Escherichia coli can Carbonic anhydrase 2

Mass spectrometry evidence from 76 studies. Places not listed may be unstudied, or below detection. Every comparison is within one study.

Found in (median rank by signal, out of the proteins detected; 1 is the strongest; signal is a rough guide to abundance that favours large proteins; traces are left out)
cultured cells (Escherichia coli with Escherichia virus T7): #390 of 2700 (1 study)
cultured cells (Escherichia coli with Escherichia phage hildybeyeler): #450 of 2400 (1 study)
cultured cells: #380 of 1600 (66 studies, middle half 250 to 540)
cultured cells (Escherichia coli with Piromyces finnis): #470 of 1600 (1 study)
adhered cells: #490 of 1000 (1 study)
biofilm: #820 of 2100 (2 studies, 720 to 920)
cultured cells (Escherichia coli with Eggerthella lenta): #820 of 1300 (1 study)
SNU-C5 cells (Homo sapiens with Escherichia coli): #5500 of 9100 (1 study)

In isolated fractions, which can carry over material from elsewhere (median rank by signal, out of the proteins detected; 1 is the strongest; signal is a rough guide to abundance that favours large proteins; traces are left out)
cultured cells, soluble fraction: #220 of 2100 (1 study)
cultured cells, insoluble fraction: #290 of 2100 (1 study)
cultured cells, 20S particles: #240 of 1100 (1 study)
cultured cells, protein aggregates: #370 of 2400 (1 study)
cultured cells, 30S ribosomal particles: #270 of 1000 (1 study)

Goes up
Escherichia coli MG1655 cells grown in LB | dnaKJ and lon deletion vs wild type | 1.5× (n=2)
Escherichia coli K12 cells recovered from titanium discs after 24 h | nanopillar surface NW-850-5 vs smooth titanium control surface | 1.7× (n=3)
uropathogenic Escherichia coli CFT073 cells grown in MOPS glucose minimal medium | aerobic vs anaerobic growth, wild type | 2.7× (n=3)
Escherichia coli K-12 MG1655 cells grown in MOPS glucose minimal medium | fur deletion vs wild type, anaerobic growth | 2.3× (n=3)
Escherichia coli K-12 MG1655 cells grown in MOPS glucose minimal medium | aerobic vs anaerobic growth, wild type | 5.9× (n=3)
Escherichia coli K-12 DH5α cells grown in M9LB medium | exponential phase vs lag phase | 1.3× (n=3)
Escherichia coli BW25113 cells grown anaerobically in LB with nitrate | 2,2'-dipyridyl (iron chelation) vs no chelator, in tusA deletion | 2× (n=3)
Escherichia coli K-12 MG1655 cultures in minimal medium | 0.45 mM glyphosate from start (chronic) vs vehicle control | 1.9× (n=3)
Escherichia coli K-12 MG1655 cultures in minimal medium | 0.95 mM glyphosate from start (chronic) vs vehicle control | 2.9× (n=3)
Escherichia coli K-12 MG1655 cultures in minimal medium | 0.95 mM glyphosate added at 4 h (acute) vs vehicle control | 2× (n=3)
human SNU-C5 colorectal cancer cells | EPEC-0 infection (2 h) vs uninfected | 13× (n=2)
human SNU-C5 colorectal cancer cells | EPEC-1 infection (2 h) vs uninfected | 66× (n=2)
human SNU-C5 colorectal cancer cells | EPEC-2 infection (2 h) vs uninfected | 52× (n=2)
human SNU-C5 colorectal cancer cells | EPEC-1 TirAA infection (2 h) vs uninfected | 83× (n=2)

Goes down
Escherichia coli K-12 DH5α cells grown in M9LB medium | early stationary phase vs exponential phase | 1.7× (n=3)